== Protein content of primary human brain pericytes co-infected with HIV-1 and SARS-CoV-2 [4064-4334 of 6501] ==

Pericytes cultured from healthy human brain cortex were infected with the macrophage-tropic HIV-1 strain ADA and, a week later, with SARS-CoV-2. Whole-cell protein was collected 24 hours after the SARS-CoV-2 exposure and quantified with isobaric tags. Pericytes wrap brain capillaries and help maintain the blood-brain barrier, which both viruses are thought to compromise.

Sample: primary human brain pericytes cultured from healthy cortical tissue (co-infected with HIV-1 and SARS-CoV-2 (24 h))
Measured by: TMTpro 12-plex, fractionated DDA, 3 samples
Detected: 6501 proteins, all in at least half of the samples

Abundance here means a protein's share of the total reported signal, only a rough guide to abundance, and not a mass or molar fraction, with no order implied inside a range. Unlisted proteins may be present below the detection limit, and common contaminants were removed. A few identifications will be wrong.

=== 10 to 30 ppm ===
ATP-binding cassette sub-family A member 6 (ABCA6); ATP-binding cassette sub-family B member 6 (ABCB6); Acyl-CoA dehydrogenase family member 11 (ACAD11); Protein argonaute-2 (AGO2); RAC-beta serine/threonine-protein kinase (AKT2); Anthrax toxin receptor 2 (ANTXR2); AP-5 complex subunit zeta-1 (AP5Z1); Methylthioribulose-1-phosphate dehydratase (APIP); Rho guanine nucleotide exchange factor 10 (ARHGEF10); Rho guanine nucleotide exchange factor 40 (ARHGEF40); AT-rich interactive domain-containing protein 2 (ARID2); Histone chaperone ASF1A (ASF1A); Arginyl-tRNA--protein transferase 1 (ATE1); Activating transcription factor 7-interacting protein 1 (ATF7IP); Autophagy-related protein 9A (ATG9A); BCAS3 microtubule associated cell migration factor (BCAS3).
Breakpoint cluster region protein (BCR); Serine hydrolase BPHL (BPHL); Bromodomain-containing protein 7 (BRD7); TATA-binding protein-associated factor 172 (BTAF1); Butyrophilin subfamily 2 member A1 (BTN2A1); Complement C1q tumor necrosis factor-related protein 1 (C1QTNF1); C2 domain-containing protein 5 (C2CD5); Ashwin (C2orf49); 3-oxoacyl-[acyl-carrier-protein] reductase (CBR4); Thyroid transcription factor 1-associated protein 26 (CCDC59); Coiled-coil domain-containing protein 9 (CCDC9); Coiled-coil domain-containing protein 9B (CCDC9B); G2/mitotic-specific cyclin-B1 (CCNB1); Cyclin-K (CCNK); Cyclin-T1 (CCNT1); Cyclin-Y-like protein 1 (CCNYL1).
CD99 antigen (CD99); Translation initiation factor eIF2 assembly protein (CDC123); Cyclin-dependent kinase 2 (CDK2); Cyclin-dependent kinase 4 (CDK4); CDK5 regulatory subunit-associated protein 2 (CDK5RAP2); Cyclin-dependent kinase 9 (CDK9); Centromere protein C (CENPC); Complement factor B (CFB); Small ribosomal subunit protein mS37 (CHCHD1); Corepressor interacting with RBPJ 1 (CIR1); Calsyntenin-1 (CLSTN1); Coilin (COIL); Collagen alpha-1(XXIII) chain (COL23A1); Collagen alpha-1(III) chain (COL3A1); Collagen alpha-2(V) chain (COL5A2); Heme A synthase COX15 (COX15).
Copine-7 (CPNE7); CTP synthase 2 (CTPS2); Protein CutA (CUTA); Copper homeostasis protein cutC homolog (CUTC); CWF19-like protein 1 (CWF19L1); CXXC-type zinc finger protein 1 (CXXC1); Cytochrome P450 4X1 (CYP4X1); Death-associated protein 1 (DAP); Deoxycytidylate deaminase (DCTD); Sphingolipid delta(4)-desaturase DES1 (DEGS1); Derlin-1 (DERL1); Deoxyguanosine kinase, mitochondrial (DGUOK); Probable ATP-dependent RNA helicase DHX37 (DHX37); ATP synthase subunit s, mitochondrial (DMAC2L); DNA methyltransferase 1-associated protein 1 (DMAP1); Dynein axonemal assembly factor 10 (DNAAF10).
Dedicator of cytokinesis protein 10 (DOCK10); Protein C-mannosyl-transferase DPY19L1 (DPY19L1); Ephrin-A5 (EFNA5); EH domain-binding protein 1 (EHBP1); Etoposide-induced protein 2.4 homolog (EI24); EARP and GARP complex-interacting protein 1 (EIPR1); ER membrane protein complex subunit 3 (EMC3); Ephrin type-A receptor 4 (EPHA4); Exosome complex component RRP43 (EXOSC8); Exosome complex component RRP45 (EXOSC9); Exostosin-2 (EXT2); FAS-associated death domain protein (FADD); Fatty acid desaturase 3 (FADS3); Constitutive coactivator of PPAR-gamma-like protein 2 (FAM120C); Protein FAM186B (FAM186B); Protein FAM210B, mitochondrial (FAM210B).
Protein FAM91A1 (FAM91A1); FAST kinase domain-containing protein 2, mitochondrial (FASTKD2); FYVE, RhoGEF and PH domain-containing protein 4 (FGD4); Acidic fibroblast growth factor intracellular-binding protein (FIBP); Choline/ethanolamine transporter FLVCR2 (FLVCR2); Formin-like protein 1 (FMNL1); Forkhead box protein O3 (FOXO3); Protein FRG1 (FRG1); Protein furry homolog-like (FRYL); 40S small subunit processome assembly factor 1 (FSAF1); UAP56-interacting factor (FYTTD1); Polypeptide N-acetylgalactosaminyltransferase 5 (GALNT5); Grancalcin (GCA); Guanine nucleotide-binding protein G(I)/G(S)/G(T) subunit beta-2 (GNB2); Bifunctional UDP-N-acetylglucosamine 2-epimerase/N-acetylmannosamine kinase (GNE); Glucosamine 6-phosphate N-acetyltransferase (GNPNAT1).
Glycogen synthase kinase-3 beta (GSK3B); Glutathione S-transferase theta-1 (GSTT1); General transcription factor IIH subunit 4 (GTF2H4); General transcription factor 3C polypeptide 3 (GTF3C3); GTP-binding protein 10 (GTPBP10); Translation factor GUF1, mitochondrial (GUF1); Very-long-chain (3R)-3-hydroxyacyl-CoA dehydratase 2 (HACD2); E3 ISG15--protein ligase HERC5 (HERC5); Hypoxia-inducible factor 1-alpha inhibitor (HIF1AN); Protein Hikeshi (HIKESHI); High mobility group nucleosome-binding domain-containing protein 5 (HMGN5); Hsp70-binding protein 1 (HSPBP1); Huntingtin (HTT); Iron-sulfur cluster assembly factor IBA57, mitochondrial (IBA57); Protein-S-isoprenylcysteine O-methyltransferase (ICMT); Interferon gamma receptor 1 (IFNGR1).
Inositol monophosphatase 2 (IMPA2); Protein IMPACT (IMPACT); Inosine-5'-monophosphate dehydrogenase 1 (IMPDH1); Inositol polyphosphate 1-phosphatase (INPP1); Integrator complex subunit 7 (INTS7); Integrator complex subunit 9 (INTS9); Ras GTPase-activating-like protein IQGAP2 (IQGAP2); Protein jagunal homolog 1 (JAGN1); Uncharacterized protein KIAA1671 (KIAA1671); Kinesin-like protein KIF20A (KIF20A); Ribosomal biogenesis protein LAS1L (LAS1L); DNA ligase 1 (LIG1); Protein lin-7 homolog A (LIN7A); Leucine-rich repeat-containing protein 41 (LRRC41); Volume-regulated anion channel subunit LRRC8D (LRRC8D); Protein LTV1 homolog (LTV1).
Melanoma-associated antigen D1 (MAGED1); Protein MAK16 homolog (MAK16); Mannosyl-oligosaccharide 1,2-alpha-mannosidase IB (MAN1A2); MTOR-associated protein MEAK7 (MEAK7); Mediator of RNA polymerase II transcription subunit 15 (MED15); N(6)-adenosine-methyltransferase non-catalytic subunit METTL14 (METTL14); Methyltransferase-like 26 (METTL26); MICAL-like protein 2 (MICALL2); Calcium uptake protein 2, mitochondrial (MICU2); Multiple myeloma tumor-associated protein 2 (MMTAG2); rRNA methyltransferase 1, mitochondrial (MRM1); DNA mismatch repair protein Msh3 (MSH3); Mesothelin (MSLN); Mitochondrial fission regulator 1-like (MTFR1L); Mitochondrial ribosome-associated GTPase 1 (MTG1); Myosin light chain 6B (MYL6B).
N-alpha-acetyltransferase 16, NatA auxiliary subunit (NAA16); N-acetylglucosamine-1-phosphodiester alpha-N-acetylglucosaminidase (NAGPA); Asparaginyl-tRNA synthetase (NARS2); Probable N-acetyltransferase 14 (NAT14); Nuclear cap-binding protein subunit 3 (NCBP3); NCK-interacting protein with SH3 domain (NCKIPSD); NHL repeat-containing protein 3 (NHLRC3); BOS complex subunit NOMO1 (NOMO1); Neuropilin-2 (NRP2); E3 SUMO-protein ligase NSE2 (NSMCE2); Oxysterol-binding protein-related protein 5 (OSBPL5); 3-oxoacyl-[acyl-carrier-protein] synthase, mitochondrial (OXSM); Protocadherin gamma-C3 (PCDHGC3); Phosducin-like protein (PDCL); Peroxisomal biogenesis factor 3 (PEX3); Peroxisomal targeting signal 1 receptor (PEX5).
PHD finger protein 23 (PHF23); PHD finger protein 3 (PHF3); Phosphorylase b kinase regulatory subunit alpha, skeletal muscle isoform (PHKA1); GPI ethanolamine phosphate transferase 3, catalytic subunit (PIGO); Phosphatidylinositol 5-phosphate 4-kinase type-2 alpha (PIP4K2A); Cytoplasmic phosphatidylinositol transfer protein 1 (PITPNC1); Phospholipid phosphatase 1 (PLPP1); Plexin-A1 (PLXNA1); Bifunctional polynucleotide phosphatase/kinase (PNKP); Patatin-like phospholipase domain-containing protein 2 (PNPLA2); DNA-directed RNA polymerase I subunit RPA49 (POLR1E); DNA-directed RNA polymerase III subunit RPC2 (POLR3B); Protein O-linked-mannose beta-1,4-N-acetylglucosaminyltransferase 2 (POMGNT2); Suppressor of SWI4 1 homolog (PPAN); Serine/threonine-protein phosphatase 2A catalytic subunit beta isoform (PPP2CB); PH and SEC7 domain-containing protein 3 (PSD3).
Phosphatidylserine synthase 1 (PTDSS1); Tyrosine-protein phosphatase non-receptor type 2 (PTPN2); Queuosine 5'-phosphate N-glycosylase/hydrolase (QNG1); Sulfhydryl oxidase 1 (QSOX1); Ras-related protein Rab-22A (RAB22A); Ras-related protein Rab-4B (RAB4B); Ral GTPase-activating protein subunit beta (RALGAPB); Putative ribosome-binding factor A, mitochondrial (RBFA); Receptor expression-enhancing protein 3 (REEP3); Reticulophagy regulator 2 (RETREG2); Required for meiotic nuclear division protein 1 homolog (RMND1); Ribonuclease H2 subunit C (RNASEH2C); E3 ubiquitin-protein ligase RNF113A (RNF113A); E3 ubiquitin-protein ligase RNF13 (RNF13); Replication protein A 14 kDa subunit (RPA3); Ribonuclease P protein subunit p40 (RPP40).
Small ribosomal subunit protein eS4, Y isoform 1 (RPS4Y1); Ribosomal protein S6 kinase alpha-4 (RPS6KA4); Ras-related GTP-binding protein A (RRAGA); SEC14 domain and spectrin repeat-containing protein 1 (SESTD1); Sigma non-opioid intracellular receptor 1 (SIGMAR1); NAD-dependent protein deacetylase sirtuin-3, mitochondrial (SIRT3); Solute carrier family 12 member 2 (SLC12A2); Nucleotide sugar transporter SLC35D1 (SLC35D1); Equilibrative nucleobase transporter 1 (SLC43A3); Solute carrier family 67 member A1 (SLC67A1); SWI/SNF-related matrix-associated actin-dependent regulator of chromatin subfamily A containing DEAD/H box 1 (SMARCAD1); Small integral membrane protein 12 (SMIM12); Small integral membrane protein 20 (SMIM20); Sphingomyelin phosphodiesterase (SMPD1); Sterol O-acyltransferase 1 (SOAT1); Sp110 nuclear body protein (SP110).
Spastin (SPAST); Cytospin-B (SPECC1); Mitochondrial inner membrane m-AAA protease component paraplegin (SPG7); Serine palmitoyltransferase 2 (SPTLC2); S1 RNA-binding domain-containing protein 1 (SRBD1); SRSF protein kinase 2 (SRPK2); STARD3 N-terminal-like protein (STARD3NL); Striatin-interacting protein 1 (STRIP1); Striatin-4 (STRN4); Syntaxin-binding protein 2 (STXBP2); Serine/threonine-protein kinase TAO1 (TAOK1); TBC1 domain family member 2B (TBC1D2B); Testis-expressed protein 10 (TEX10); Dimethyladenosine transferase 2, mitochondrial (TFB2M); Transcription factor E3 (TFE3); tRNA (guanine(6)-N(2))-methyltransferase THUMP3 (THUMPD3).
Mitochondrial import inner membrane translocase subunit Tim17-B (TIMM17B); Mitochondrial import inner membrane translocase subunit Tim22 (TIMM22); Transmembrane and coiled-coil domain-containing protein 3 (TMCO3); Transmembrane emp24 domain-containing protein 1 (TMED1); Transmembrane protein 59 (TMEM59); Mechanosensitive cation channel TMEM63A (TMEM63A); Sigma intracellular receptor 2 (TMEM97); Transmembrane and ubiquitin-like domain-containing protein 1 (TMUB1); TNFAIP3-interacting protein 1 (TNIP1); Target of EGR1 protein 1 (TOE1); EKC/KEOPS complex subunit TP53RK (TP53RK); Trafficking protein particle complex subunit 11 (TRAPPC11); Trafficking protein particle complex subunit 4 (TRAPPC4); E3 ubiquitin-protein ligase TRIM32 (TRIM32); E3 ubiquitin-protein ligase TRIM4 (TRIM4); tRNA (uracil-5-)-methyltransferase homolog A (TRMT2A).
Hamartin (TSC1); Tuberin (TSC2); Tetratricopeptide repeat protein 17 (TTC17); Tetratricopeptide repeat protein 38 (TTC38); Golgi apparatus membrane protein TVP23 homolog C (TVP23C); Ubiquitin-conjugating enzyme E2 Q1 (UBE2Q1); E3 ubiquitin-protein ligase UHRF2 (UHRF2); Nucleolar pre-ribosomal-associated protein 1 (URB1); Ubiquitin carboxyl-terminal hydrolase 16 (USP16); U3 small nucleolar RNA-associated protein 25 homolog (UTP25); Guanine nucleotide exchange factor VAV2 (VAV2); Vezatin (VEZT); Intermembrane lipid transfer protein VPS13A (VPS13A); Vacuolar protein-sorting-associated protein 36 (VPS36); Vacuolar protein sorting-associated protein 53 homolog (VPS53); WASH complex subunit 2C (WASHC2C).
WD repeat and HMG-box DNA-binding protein 1 (WDHD1); tRNA (guanine-N(7)-)-methyltransferase non-catalytic subunit WDR4 (WDR4); WD repeat-containing protein 7 (WDR7); WD repeat-containing protein 81 (WDR81); E3 ubiquitin-protein ligase XIAP (XIAP); Protein YIF1B (YIF1B); Zinc finger CCHC domain-containing protein 24 (ZCCHC24); Palmitoyltransferase ZDHHC5 (ZDHHC5); Zinc finger CCCH-type with G patch domain-containing protein (ZGPAT); Zinc fingers and homeoboxes protein 3 (ZHX3); Zinc finger MYM-type protein 4 (ZMYM4); Zinc finger protein 318 (ZNF318); Zinc finger protein 787 (ZNF787); Zinc finger protein 836 (ZNF836); Zinc-regulated GTPase metalloprotein activator 1B (ZNG1B).